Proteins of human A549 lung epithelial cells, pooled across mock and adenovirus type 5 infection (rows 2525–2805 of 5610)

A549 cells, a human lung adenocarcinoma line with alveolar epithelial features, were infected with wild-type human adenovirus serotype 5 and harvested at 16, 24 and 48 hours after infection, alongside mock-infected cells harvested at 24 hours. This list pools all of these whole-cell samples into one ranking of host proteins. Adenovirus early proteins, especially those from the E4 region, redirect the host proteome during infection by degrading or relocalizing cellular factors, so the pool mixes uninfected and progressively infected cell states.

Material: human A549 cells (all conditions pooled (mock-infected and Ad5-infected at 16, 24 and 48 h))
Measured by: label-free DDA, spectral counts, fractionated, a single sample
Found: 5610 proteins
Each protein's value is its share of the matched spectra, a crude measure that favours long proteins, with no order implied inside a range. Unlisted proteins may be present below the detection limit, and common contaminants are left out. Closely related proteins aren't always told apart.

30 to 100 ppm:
AARSD1; ABCG2; ACADS; ACOT13; ACOX3; ACSL1; ADA; AFG2A; AGO2; AIFM2; AK4; AKAP13; ALDH3B1; ALDH4A1; ANAPC4; ANXA13; AP3M1; APEH; APOBEC3C; ARFIP2; ARHGAP5; ARHGEF2; ARIH1; ARMCX3; ARPC5L; ASCC2; ASH2L; ATAD2.
ATP5F1EP2; ATP5IF1; ATP6V0D1; B4GALT4; BAG5; BAX; BCL2L13; C11orf98; CAB39; CARM1; CASK; CCDC97; CDK5; CEP170; CETN2; CHMP2B; CHRAC1; CIRBP; CISD2; CKMT1A; CLN6; CNOT3; COA6; COG7; COPS8; COX11; COX15; CPPED1.
CUSTOS; CUX1; CWC15; CWC27; CYP24A1; DENND4C; DHODH; DHX33; DIP2B; DNPEP; DNPH1; DPY19L1; DRAP1; DYNLRB1; EBP; EDC3; EIF2B5; EIF4A2; EIF4E2; EIF4G3; ELP3; EPN1; EPS8; ERLEC1; EXD2; EXOC5; EXOSC3; EXOSC4.
FAHD1; FAM114A1; FAM83H; FGF2; FKBP1A; FKBP5; FNTB; FOXK1; FTL; GALE; GATAD2B; GGCT; GMPPA; GMPPB; GNE; GNPNAT1; GPAT4; GRIPAP1; GSDME; GSK3A; GSTM3; GTF2E2; H2AC25; HEATR5A; HEATR5B; HIGD2A; HMGN3; HSBP1.
IDH3G; KCMF1; KDELR1; KDM2A; KIFC3; KRR1; LARP7; LDAH; LLPH; LRPAP1; LRWD1; LSM1; LSM7; LYPLA2; MACROH2A2; MAZ; MBD3; MCCC1; MEAK7; MED14; METTL13; MIF; MLH1; MLPH; MOB4; MRPL41; MRPL55; MRPS15.
MT-ATP6; MT-ND5; MT2A; MTERF3; MTHFS; NAF1; NAGLU; NARS2; NBN; NCAPG2; NCBP2; NDUFA2; NDUFAF7; NDUFB5; NELFA; NFU1; NME3; NOL8; NOP10; NOSIP; NPM3; NSD2; NSMCE1; NT5C; NT5DC3; NUBP2; NUDT1; NUP58.
ODR4; OGFR; ORC5; ORMDL2; OSBPL11; OSBPL9; P3H1; PAK1IP1; PBRM1; PCBD1; PCCB; PEF1; PFDN1; PHF14; PHPT1; PIK3R4; PIN4; PLCB3; PLPBP; PMVK; POLD3; POLR1D; POLR2I; POLR3C; POTEF; PPIH; PPP1R14A; PPP6R1.
PPWD1; PQBP1; PRKACA; PRKAG1; PRXL2A; PTPRF; PUM1; QDPR; QRICH1; RAB11FIP1; RAB11FIP5; RAB13; RAB3B; RAB8B; RALB; RANBP6; RBM22; RBM47; RDH13; REXO4; RGPD5; RMDN1; RNF2; RPL22L1; RPL39; RPS27L; RPS29; RRP7A.
RTCA; RTF2; RTN4RL2; SAMHD1; SCYL1; SDF2L1; SDR39U1; SMG1; SMN1; SMNDC1; SNX27; SPATS2; SPCS3; SPEN; SRP19; SRXN1; STUB1; STX18; STX5; STXBP2; SYNPO; TAOK1; TASOR; TATDN1; TIMM10B; TIMM23; TIMMDC1; TKFC.
TLK2; TMEM11; TMF1; TOMM34; TRMT5; TTC27; TTI1; TUBGCP2; TXLNG; UBA5; UBAC2; UBE2S; URI1; UROD; USP11; USP24; WASF2; WDFY1; WDR26; WDR33; WDR5; WDR74; XPNPEP1; YKT6; YTHDC1; ZFP91; ZNF280C; ZNF512.
ZNF598.